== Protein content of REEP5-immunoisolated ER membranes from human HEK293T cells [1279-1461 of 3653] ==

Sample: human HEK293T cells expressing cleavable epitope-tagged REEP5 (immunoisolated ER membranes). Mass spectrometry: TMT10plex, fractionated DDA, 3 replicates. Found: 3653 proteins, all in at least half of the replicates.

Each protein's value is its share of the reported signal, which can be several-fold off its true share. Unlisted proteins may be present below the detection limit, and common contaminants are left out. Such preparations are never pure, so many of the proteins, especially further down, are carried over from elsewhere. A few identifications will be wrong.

1279. ROBO1  51 ppm
1280. RETREG3  51 ppm
1281. UBQLN4  51 ppm
1282. GPR180  51 ppm
1283. TUBGCP2  51 ppm
1284. FTL  51 ppm
1285. EIF6  51 ppm
1286. SRBD1  50 ppm
1287. TRIP13  50 ppm
1288. CSNK2B  50 ppm
1289. TMEM161B  50 ppm
1290. STAT1  50 ppm
1291. MFN1  50 ppm
1292. GPC4  50 ppm
1293. ETNK1  50 ppm
1294. POMGNT2  50 ppm
1295. VAT1  50 ppm
1296. SEC11C  50 ppm
1297. PMM2  50 ppm
1298. CLNS1A  50 ppm
1299. KIRREL1  50 ppm
1300. LMBRD2  50 ppm
1301. H2AZ1  49 ppm
1302. CNNM2  49 ppm
1303. LIN9  49 ppm
1304. TRIM27  49 ppm
1305. KPNA6  49 ppm
1306. NAP1L4  49 ppm
1307. FAM177A1  49 ppm
1308. GJA1  49 ppm
1309. NDFIP2  49 ppm
1310. ALDH16A1  49 ppm
1311. KPNA5  49 ppm
1312. LIN7C  49 ppm
1313. SLC25A11  48 ppm
1314. CC2D1A  48 ppm
1315. SLC41A3  48 ppm
1316. JUP  48 ppm
1317. ECH1  48 ppm
1318. WDR43  48 ppm
1319. TGOLN2  48 ppm
1320. NUP43  48 ppm
1321. L1RE1  48 ppm
1322. CCDC6  48 ppm
1323. SMG1  48 ppm
1324. DCUN1D5  48 ppm
1325. ABCB10  48 ppm
1326. PPP6C  48 ppm
1327. KPNA1  47 ppm
1328. OXA1L  47 ppm
1329. DDX31  47 ppm
1330. ACTR6  47 ppm
1331. PIK3C2A  47 ppm
1332. ISG20L2  47 ppm
1333. TGFBR1  47 ppm
1334. PAK2  47 ppm
1335. HERPUD1  47 ppm
1336. ZC3HAV1  47 ppm
1337. JAM3  47 ppm
1338. NPTN  47 ppm
1339. ST7L  46 ppm
1340. CDR2  46 ppm
1341. NARS1  46 ppm
1342. SRCAP  46 ppm
1343. KLC3  46 ppm
1344. MICAL2  46 ppm
1345. TSPYL1  46 ppm
1346. EDC3  46 ppm
1347. TAOK1  46 ppm
1348. PEX1  46 ppm
1349. FTO  46 ppm
1350. NCAM1  46 ppm
1351. TGFB1  46 ppm
1352. NOTCH3  46 ppm
1353. TBC1D5  46 ppm
1354. CHD3  46 ppm
1355. ITGA1  46 ppm
1356. DNAJB6  46 ppm
1357. MFAP3  46 ppm
1358. CEMIP2  46 ppm
1359. TSG101  46 ppm
1360. ATF6B  45 ppm
1361. WWP2  45 ppm
1362. MTHFR  45 ppm
1363. NAAA  45 ppm
1364. ACTL6A  45 ppm
1365. SCAF4  45 ppm
1366. LIN7A  45 ppm
1367. GALNT14  45 ppm
1368. GOLM2  45 ppm
1369. RIOK1  45 ppm
1370. SLC6A8  45 ppm
1371. TMTC2  44 ppm
1372. ZCCHC17  44 ppm
1373. CLN6  44 ppm
1374. GSR  44 ppm
1375. ATP2B4  44 ppm
1376. CHD1  44 ppm
1377. SMARCA2  44 ppm
1378. YME1L1  43 ppm
1379. POLR3D  43 ppm
1380. SIK3  43 ppm
1381. CLPX  43 ppm
1382. CHD2  43 ppm
1383. ARHGEF12  43 ppm
1384. ATP7B  43 ppm
1385. RTRAF  43 ppm
1386. STRIP2  43 ppm
1387. LAMP1  43 ppm
1388. NIF3L1  43 ppm
1389. STXBP1  42 ppm
1390. CGGBP1  42 ppm
1391. HACD2  42 ppm
1392. CNNM4  42 ppm
1393. IVD  42 ppm
1394. PCMT1  42 ppm
1395. MARS2  42 ppm
1396. CDK5RAP2  42 ppm
1397. PRKACA  42 ppm
1398. ALG3  42 ppm
1399. CHPF  42 ppm
1400. TOLLIP  42 ppm
1401. TOP1MT  42 ppm
1402. RAI14  42 ppm
1403. SLC25A24  42 ppm
1404. LIG3  42 ppm
1405. SLC38A1  42 ppm
1406. ENPP4  42 ppm
1407. VTI1A  42 ppm
1408. PPIH  41 ppm
1409. SLC26A6  41 ppm
1410. BCAS2  41 ppm
1411. VPS13C  41 ppm
1412. PIK3R4  41 ppm
1413. LOX  41 ppm
1414. MFN2  41 ppm
1415. XYLB  41 ppm
1416. KIF3A  41 ppm
1417. CPNE3  41 ppm
1418. CES2  41 ppm
1419. DPP9  40 ppm
1420. INTS13  40 ppm
1421. LRP11  40 ppm
1422. CTH  40 ppm
1423. CHST14  40 ppm
1424. RAD18  40 ppm
1425. MBLAC2  40 ppm
1426. OSBPL3  40 ppm
1427. PRKAG1  40 ppm
1428. EIF2B2  40 ppm
1429. TAOK3  40 ppm
1430. CTNNB1  40 ppm
1431. KLC4  40 ppm
1432. RFC4  40 ppm
1433. PIBF1  40 ppm
1434. BCKDHA  39 ppm
1435. GRIPAP1  39 ppm
1436. FAM241A  39 ppm
1437. ZZEF1  39 ppm
1438. OTULINL  39 ppm
1439. NDUFA9  39 ppm
1440. FYCO1  39 ppm
1441. VPS51  39 ppm
1442. PPME1  39 ppm
1443. TOPBP1  39 ppm
1444. CCDC138  39 ppm
1445. PALD1  39 ppm
1446. NEK9  38 ppm
1447. TTC5  38 ppm
1448. WASHC2A  38 ppm
1449. MRPL15  38 ppm
1450. TRMT10A  38 ppm
1451. SIAE  38 ppm
1452. DPF2  38 ppm
1453. ANKRD11  38 ppm
1454. LOXL2  38 ppm
1455. SGO2  38 ppm
1456. NUP50  38 ppm
1457. POLR1B  37 ppm
1458. MACROH2A2  37 ppm
1459. MTA3  37 ppm
1460. WDFY1  37 ppm
1461. HCN2  37 ppm